# EXO1 (Exodeoxyribonuclease 1), Saccharomyces cerevisiae

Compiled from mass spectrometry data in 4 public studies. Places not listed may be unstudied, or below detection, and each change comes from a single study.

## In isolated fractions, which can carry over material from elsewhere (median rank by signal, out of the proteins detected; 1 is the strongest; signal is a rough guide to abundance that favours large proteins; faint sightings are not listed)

* cultured cells, chromatin	no. 670 of 4600 (1 study)

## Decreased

* Zeocin vs untreated, in wild-type cells — chromatin fraction of alpha-factor G1-arrested Saccharomyces cerevisiae cells — 1.3-fold (n=3)

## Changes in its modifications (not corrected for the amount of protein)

* S372 phosphorylation (P39875): nitrogen starvation vs exponential growth, wild type — Saccharomyces cerevisiae wild-type cells grown in synthetic dextrose complete medium — 1.9-fold lower (n=6)
* S431 phosphorylation (P39875): rapamycin for 1 h vs untreated, in npr1 deletion cells — Saccharomyces cerevisiae cells grown in synthetic dextrose complete medium — 2.2-fold lower (n=3)
* S586 phosphorylation (P39875): nitrogen starvation vs exponential growth, wild type — Saccharomyces cerevisiae wild-type cells grown in synthetic dextrose complete medium — 3.5-fold lower (n=6)
* S587 phosphorylation (P39875): nitrogen starvation vs exponential growth, wild type — Saccharomyces cerevisiae wild-type cells grown in synthetic dextrose complete medium — 3.9-fold lower (n=6)